Proteins released by Schistosoma haematobium eggs in culture

Schistosoma haematobium causes urogenital schistosomiasis, and eggs trapped in host tissue drive granuloma formation and pathology. Eggs were purified from the livers of infected mice and kept in serum-free medium for three days. Proteins released into the medium (excretory/secretory products) were collected, fractionated by isoelectric focusing of peptides and identified by mass spectrometry.

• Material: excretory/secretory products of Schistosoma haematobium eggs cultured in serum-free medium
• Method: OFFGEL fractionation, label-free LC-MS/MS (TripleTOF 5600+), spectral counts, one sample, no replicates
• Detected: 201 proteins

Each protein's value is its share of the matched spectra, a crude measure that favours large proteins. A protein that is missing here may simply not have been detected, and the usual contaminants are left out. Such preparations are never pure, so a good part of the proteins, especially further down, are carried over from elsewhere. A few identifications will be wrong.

• Tubulin alpha chain (TUBA3D_5) [A0A922S4M0]: 5.7%
• Fructose-bisphosphate aldolase (MS3_00007394) [A0A095AKM1]: 5%
• Tubulin beta chain (TUB2_2) [A0A094ZQ17]: 4.3%
• Polyubiquitin-A (UBQ1) [A0A922IQI8]: 4%
• Cytochrome c (MS3_00011172) [A0A095AIQ5]: 3.1%
• Heat shock protein (HSP-25_2) [A0A922LY55]: 2.4%
• Fatty acid-binding protein (FABP7) [A5A6F5]: 2.4%
• Enolase (ENO1_1) [A0A095AJN4]: 2.2%
• phosphoenolpyruvate carboxykinase (GTP) (PCK1) [A0A095BVS7]: 2.2%
• Heat shock cognate 71 kDa protein (HSPA8_1) [A0A6A5DFC0]: 2.2%
• Thioredoxin peroxidase (PRDX1_6) [A0A094ZDN2]: 2.1%
• ATP synthase subunit alpha (ATP5F1A_1) [A0A922LCR5]: 2.1%
• Triosephosphate isomerase (TPI1_1) [A5A6F9]: 2%
• Thioredoxin (TRX-2_3) [A0A095A2M4]: 2%
• Histone H4 (MS3_00003581) [A0A094ZWN9]: 1.9%
• Malate dehydrogenase (MDH1_1) [A0A6A5DFQ6]: 1.7%
• Uncharacterized protein (MS3_00006039) [A0A6A5DIN5]: 1.5%
• Actin, variant 2 (ACT1_1) [A0A095AWE8]: 1.4%
• Ubiquitin-fold modifier 1 (MS3_05038) [A0A094ZRG2]: 1.4%
• glutathione transferase (GSTM4_1) [A0A922LED1]: 1.2%
• Calponin-homology (CH) domain-containing protein (MS3_00005799) [A0A922LLH3]: 1.1%
• Tegument antigen, variant 2 (A12_4) [A0A922LYR3]: 1.1%
• Malate dehydrogenase (MDH2) [A0A922LI71]: 1%
• Heat shock protein 83 (HSP83_4) [A0A922IHA2]: 1%
• 16 kDa calcium-binding protein (MS3_05950) [A0A094ZS57]: 1%
• EF-hand domain-containing protein (MS3_00004666) [A0A922S4G7]: 1%
• Phosphoglycerate kinase (PGK1_1) [A0A922LKH1]: 0.99%
• Alpha-1,4 glucan phosphorylase (MS3_00004566) [A0A095AGK7]: 0.95%
• 10 kDa heat shock protein, mitochondrial (HSPE1) [A0A922LE51]: 0.94%
• Glutathione S-transferase class-mu 28 kDa isozyme (P30113): 0.92%
• Histone H2B (HIST2H2BF) [A0A6A5DM57]: 0.89%
• thioredoxin-dependent peroxiredoxin (PRDX1_2) [A0A922IQ77]: 0.83%
• Endoplasmic reticulum chaperone BiP (HSPA5_1) [A0A6A5DLH8]: 0.83%
• Uncharacterized protein (MS3_00183) [A0A094ZGT4]: 0.76%
• 60 kDa heat shock protein, mitochondrial (HSPD1_1) [A0A094ZZQ1]: 0.76%
• GLIPR1-like protein 1 (MS3_07294) [A0A094ZX17]: 0.73%
• Alcohol dehydrogenase (AKR1A1) [A0A6A5DAS0]: 0.73%
• Glucose-6-phosphate isomerase (MS3_00010312) [A0A922LMY1]: 0.71%
• Thioredoxin, mitochondrial (MS3_09682) [A0A095CEH3]: 0.71%
• cAMP-dependent protein kinase type II regulatory subunit (PRKAR2B_3) [A0A6A5D9A4]: 0.7%
• Tropomyosin-2 (MS3_01764) [A0A094ZGE6]: 0.68%
• EF-hand calcium-binding domain-containing protein 9 (EFCAB9) [A0A922IKJ6]: 0.68%
• ATP synthase subunit beta (ATP2) [A0A094ZPT6]: 0.67%
• Rootletin (MS3_00001939) [A0A922LXW8]: 0.64%
• L-lactate dehydrogenase (MS3_00004080) [A0A6A5E099]: 0.64%
• Elongation factor 1-alpha (EEF1A1_1) [A0A094ZZW6]: 0.64%
• Antigen Sm21.7 (MS3_00002086) [A0A094ZTT8]: 0.62%
• H(+)-transporting two-sector ATPase (MS3_03301) [A0A095C0J6]: 0.61%
• Spermatogenesis-associated protein 6 N-terminal domain-containing protein (MS3_00002560) [A0A922LM40]: 0.58%
• DnaJ homolog subfamily B member 13 (DNAJB4) [A0A094ZUA7]: 0.58%
• peptidylprolyl isomerase (MS3_08530) [A0A095AZ73]: 0.56%
• nucleoside-diphosphate kinase (NME2) [A0A922IFX6]: 0.56%
• Protein disulfide-isomerase (P4HB_1) [A0A922IJB4]: 0.56%
• Phosphoglycerate kinase (MS3_04778) [A0A095AQ74]: 0.55%
• Uncharacterized protein (MS3_01478) [A0A094ZHE7]: 0.53%
• Annexin (ANXA13_1) [A0A094ZMX9]: 0.53%
• Histone H2A (MS3_00001879) [A0A094ZKJ8]: 0.52%
• Calreticulin (MS3_00003001) [A0A6A5D543]: 0.5%
• Tropomyosin (MS3_01364) [A0A094ZFJ2]: 0.5%
• phosphoglycerate mutase (2,3-diphosphoglycerate-dependent) (PGAM2) [A0A095CA51]: 0.48%
• Stress-induced-phosphoprotein 1 (STIP1) [A0A095A6Z2]: 0.48%
• ADP/ATP translocase (PET9) [A0A6A5D891]: 0.47%
• 14-3-3 protein 1 (MS3_03977) [A0A095C260]: 0.44%
• Glyceraldehyde-3-phosphate dehydrogenase (GAPDH2_1) [A0A922LWL3]: 0.44%
• Purine nucleoside phosphorylase (MS3_00002870) [A0A922LMP8]: 0.39%
• Leishmanolysin-like peptidase (MS3_00010875) [A0A922LFR7]: 0.38%
• Cystatin-B (MS3_00009291) [A0A095C4W5]: 0.38%
• Taurocyamine kinase (A0A095C5S5): 0.36%
• Aminopeptidase npepl1 (NPEPL1_1) [A0A922LLM4]: 0.32%
• Dynein light chain (MS3_05911) [A0A094ZWL0]: 0.27%
• Protein disulfide-isomerase (PDIA3_1) [A0A6A5D1X8]: 0.27%
• Rab GDP dissociation inhibitor (MS3_05530) [A0A095C5L0]: 0.27%
• Proteasome subunit alpha type (PSMA5_1) [A0A922IUL9]: 0.26%
• adenylate kinase (MS3_01650) [A0A094ZKP5]: 0.26%
• Aconitate hydratase, mitochondrial (ACO2_1) [A0A922IKS1]: 0.26%
• Programmed cell death protein 5 (PDCD5) [A0A6A5DTU1]: 0.24%
• Uncharacterized protein (MS3_00004460) [A0A6A5DBX0]: 0.24%
• Inorganic pyrophosphatase (PPA2_2) [A0A922LQI3]: 0.24%
• Heat shock protein (HSP-25_6) [A0A095AM10]: 0.23%
• Uncharacterized protein (MS3_03084) [A0A094ZJR7]: 0.21%
• Mesencephalic astrocyte-derived neurotrophic factor homolog (MS3_00007417) [A0A6A5DQZ8]: 0.21%
• vesicle-fusing ATPase (MS3_00003920) [A0A922S3C2]: 0.21%
• Histidine triad nucleotide-binding protein 2, mitochondrial (HINT2_1) [A0A095A5R1]: 0.2%
• Putative cyclin-H (MS3_07240) [A0A095A063]: 0.2%
• Calponin-homology (CH) domain-containing protein (MS3_00007970) [A0A922IP04]: 0.2%
• Thioredoxin peroxidase (PRDX3_1) [A0A095A0V3]: 0.2%
• K Homology domain-containing protein (MS3_00009665) [A0A922IHW7]: 0.2%
• Calpain (MS3_00010223) [A5A6F7]: 0.2%
• Venom allergen 5 (MS3_00881) [A0A094ZEH4]: 0.2%
• carbonyl reductase (NADPH) (CBR3_1) [A0A922S5W2]: 0.18%
• Glycerol-3-phosphate dehydrogenase (GPD1L_6) [A0A6A5D5R1]: 0.18%
• E2 ubiquitin-conjugating enzyme (UBE2L3_1) [A0A922LJ40]: 0.18%
• Proteasome subunit alpha type-6 (PSMA6_2) [A0A922IR69]: 0.18%
• Dipeptidyl peptidase 3 (MS3_08945) [A0A095CCX8]: 0.18%
• Heteroproteinous nuclear ribonucleoprotein, variant 2 (HNRNPA2B1) [A0A922ILK5]: 0.18%
• EF-hand domain-containing protein 1 (MS3_03814) [A0A094ZN84]: 0.18%
• Alpha-galactosidase (MS3_00000636) [A0A922IL32]: 0.17%
• Serine/arginine-rich splicing factor 9 (SRSF9) [A0A922S5T3]: 0.17%
• Phosphate carrier protein, mitochondrial (MS3_00001711) [A0A095A168]: 0.17%
• Aldehyde dehydrogenase X, mitochondrial (ALDH1B1) [A0A095A4B6]: 0.17%
• Dihydrolipoyl dehydrogenase (MS3_00006363) [A0A922IQS4]: 0.15%
• Mitochondrial-processing peptidase subunit beta (UQCRC1_1) [A0A922LX70]: 0.15%
• C3 and PZP-like, alpha-2-macroglobulin domain containing 8 (A2ML1) [A0A6A5D7C2]: 0.15%
• T-complex protein 1 subunit gamma (CCT3) [A0A6A5DN60]: 0.15%
• 60S ribosomal protein L7a (RPL7A_1) [A0A922IQK3]: 0.15%
• Proteasome subunit alpha type (PSMA2_1) [A0A922IK13]: 0.15%
• Tektin (TEKT3_2) [A0A922IKP8]: 0.14%
• RRM domain-containing protein (MS3_00010922) [A0A922LGV4]: 0.14%
• Tumor protein D52 (TPD52_1) [A0A922S784]: 0.14%
• Prohibitin (PHB2_1) [A0A922LSA9]: 0.14%
• Citrate synthase (MS3_00004863) [A0A094ZPJ2]: 0.14%
• Tektin (TEKT4) [A0A6A5DBQ8]: 0.14%
• Protein DJ-1 (PARK7) [A0A095C8I8]: 0.14%
• Muc22p (MUC22) [A0A922IQH8]: 0.14%
• Adenosylhomocysteinase (MS3_04449) [A0A094ZST6]: 0.14%
• Multifunctional fusion protein (ALDH4A1_1) [A0A922LHH1]: 0.14%
• ADP-ribose pyrophosphatase, mitochondrial, variant 3 (NUDT9_1) [A0A922IT13]: 0.12%
• T-complex protein 1 subunit eta (CCT7) [A0A922INU2]: 0.12%
• Transcription elongation regulator, variant 2 (TCERG1_2) [A0A922LHH2]: 0.12%
• KH domain-containing, RNA-binding, signal transduction-associated protein 2 (KHDRBS2_2) [A0A095A5C5]: 0.12%
• Proteasome subunit beta (PSMB1) [A0A094ZPB9]: 0.12%
• Elongation factor 2 (MS3_08361) [A0A095CBN5]: 0.12%
• Uridylate-specific endoribonuclease (MS3_00547) [A0A095BU67]: 0.12%
• Aminopeptidase (MS3_00001796) [A0A922LYD2]: 0.11%
• Thimet oligopeptidase (THOP1_2) [A0A6A5DVK1]: 0.11%
• DNA-binding proteins Bright/BRCAA1/rbp1, variant 4 (RBP1) [A0A922LS42]: 0.11%
• dTMP kinase (MS3_00006003) [A0A095CDE4]: 0.11%
• Cell division cycle and apoptosis regulator protein 1, variant 2 (CCAR1_1) [A0A922S157]: 0.11%
• Proteasome subunit beta (PSMB2) [A0A922LS80]: 0.11%
• Prohibitin (MS3_00002454) [A0A922S7Q6]: 0.11%
• T-complex protein 1 subunit alpha (TCP1A_1) [A0A922IPJ3]: 0.11%
• AAA+ ATPase domain-containing protein (MS3_00010331) [A0A922LNH6]: 0.11%
• Succinate dehydrogenase [ubiquinone] iron-sulfur subunit, mitochondrial (MS3_00010028) [A0A922LTN5]: 0.091%
• Proteasome subunit beta (PSMB3) [A0A922LWX7]: 0.091%
• NSFL1 cofactor p47 (NSFL1C) [A0A922LVM0]: 0.091%
• High mobility group (HMGB2_1) [A0A094ZHI8]: 0.091%
• Glutathione S-transferase omega-1 (MS3_04642) [A0A095C3N0]: 0.091%
• Tropomyosin, variant 2 (TPM1_2) [A0A922II96]: 0.091%
• Natterin-4 (MS3_05252) [A0A094ZUY6]: 0.091%
• N-acyl-aliphatic-L-amino acid amidohydrolase (ACY1) [A0A094ZXB9]: 0.091%
• Potassium voltage-gated channel sub C member 4 (KCNC4_3) [A0A922IHB9]: 0.091%
• NADH dehydrogenase flavoprotein subunit 2 (NDUFV2_1) [A0A922IJE5]: 0.091%
• Proteasome subunit beta (PSMB7_1) [A0A922LT82]: 0.091%
• Vacuolar protein sorting-associated protein 26A (VPS26A_1) [A0A922LWA4]: 0.091%
• Spectrin alpha chain, non-erythrocytic 1, variant 2 (SPTAN1_2) [A0A922LYJ8]: 0.091%
• Severin (AG8_2) [A0A094ZM00]: 0.091%
• Ubiquilin-1 (MS3_02051) [A0A094ZH85]: 0.076%
• WD repeat-containing protein 1 (WDR1_1) [A0A922ITF9]: 0.076%
• Tropomyosin (Q26503): 0.076%
• Alpha-galactosidase (MS3_10002) [A0A095A3Q8]: 0.076%
• PDZ and LIM domain protein Zasp (ZASP52_1) [A0A095BWK8]: 0.076%
• Uncharacterized protein (MS3_00003481) [A0A6A5D002]: 0.076%
• Neuroblast differentiation-associated protein AHNAK (MS3_00010955) [A0A922INM8]: 0.076%
• Reticulocalbin-3 (RCN2) [A0A6A5DU31]: 0.076%
• peptidylprolyl isomerase (FKBP5_1) [A0A6A5DH51]: 0.076%
• Neurexin-3-beta, variant 2 (NRXN3_5) [A0A922IGK6]: 0.076%
• Adenine phosphoribosyltransferase (MS3_00004059) [A0A922S3C5]: 0.076%
• Spectrin beta chain, non-erythrocytic 1 (SPTBN1_2) [A0A922LHJ5]: 0.076%
• Isocitrate dehydrogenase (IDH3A_1) [A0A922LDL4]: 0.076%
• transketolase (MS3_00001994) [A0A922LYI8]: 0.076%
• guanylate kinase (MS3_00900) [A0A095BV32]: 0.076%
• Proteasome subunit alpha type-3 (PSMA3) [A0A922LH70]: 0.076%
• Myosin heavy chain (MYH15) [A0A6A5D920]: 0.061%
• Aspartate aminotransferase (MS3_04225) [A0A094ZS98]: 0.061%
• Adenylate kinase (AK2_1) [A0A095A5D2]: 0.061%
• Major vault protein (MS3_00009274) [A0A922S5V2]: 0.061%
• Heat shock 70 kDa protein 4L, variant 3 (HSPA4L_1) [A0A6A5DBP8]: 0.061%
• ribose-5-phosphate isomerase (MS3_01241) [A0A095BVQ9]: 0.061%
• Glutamate dehydrogenase (GLUD1_1) [A0A922LP61]: 0.061%
• Cytochrome c oxidase subunit 5A, mitochondrial (MS3_08996) [A0A095CD16]: 0.061%
• Myosin-11 (MS3_09640) [A0A095A1J1]: 0.061%
• 6-phosphogluconate dehydrogenase, decarboxylating (MS3_00010760) [A0A922IQ48]: 0.061%
• Acyl-coenzyme A thioesterase 8 (MS3_06223) [A0A094ZSU0]: 0.061%
• Large ribosomal subunit protein P2 (RPLP2) [A0A095AN35]: 0.061%
• Eukaryotic translation initiation factor 5A-1 (MS3_00147) [A0A095BTA3]: 0.061%
• T-complex protein 1 subunit theta (MS3_08399) [A0A095CBQ7]: 0.061%
• Protein argonaute-2 (AGO2_4) [A0A922S6K8]: 0.061%
• Uncharacterized protein (MS3_00005253) [A0A095AJD7]: 0.061%
• Pyruvate kinase (MS3_00005558) [A0A922S0C7]: 0.061%
• Protein SET (MS3_00004524) [A0A094ZX78]: 0.045%
• Fibronectin type 3 and ankyrin repeat domains protein 1 (MS3_01927) [A0A095BXK6]: 0.045%
• Programmed cell death protein 6 (PDCD6_1) [A0A095BTB6]: 0.045%
• Eukaryotic translation initiation factor 3 subunit L (EIF3L_1) [A0A6A5E0C9]: 0.045%
• Uncharacterized protein (MS3_00004873) [A0A922LIZ6]: 0.045%
• Fucosyltransferase (ARG2) [A0A922S5Q4]: 0.045%
• Transaldolase (TALDO1) [A0A6A5DZR9]: 0.045%
• Uncharacterized protein (MS3_00004798) [A0A6A5D8G1]: 0.045%
• PC3-like endoprotease variant A (PC3L) [A0A6A5DA56]: 0.045%
• alpha-L-fucosidase (FUCA1_1) [A0A6A5DGN7]: 0.045%
• omega-amidase (MS3_04646) [A0A095APY8]: 0.045%
• NADH:ubiquinone oxidoreductase intermediate-associated protein 30 domain-containing protein (MS3_00007103) [A0A922ISK9]: 0.045%
• Ig-like domain-containing protein (MS3_00004035) [A0A922S3H7]: 0.045%
• Uncharacterized protein (MS3_00006183) [A0A6A5DEM9]: 0.045%
• Proactivator polypeptide (MS3_00005786) [A0A922LL61]: 0.045%
• Elongation factor 1-beta (EEF1B2_1) [A0A922ISP2]: 0.045%
• Uncharacterized protein (MS3_00003668) [A0A6A5D9S5]: 0.045%
• Proteasome subunit alpha type (PSMA7L_1) [A0A095ASM0]: 0.045%
• 1,4-alpha-glucan branching enzyme (GBE1_1) [A0A094ZR39]: 0.045%
• Sodium/potassium-transporting ATPase subunit alpha (ATP1A1_1) [A0A6A5DD57]: 0.045%
• Uncharacterized protein (MS3_09658) [A0A095B200]: 0.045%
• Far upstream element-binding protein 1 (FUBP1) [A0A922S256]: 0.045%

Intracellular housekeeping proteins lead the list: tubulins, glycolytic enzymes such as aldolase, enolase and triosephosphate isomerase, chaperones, ubiquitin and cytochrome c. Histones are also present, so part of this material probably leaks from damaged or dying eggs rather than being actively secreted. Parasite antigens such as a 28 kDa mu-class glutathione S-transferase, a fatty acid-binding protein and a GLIPR1-like (SCP/TAPS family) protein are detected as well.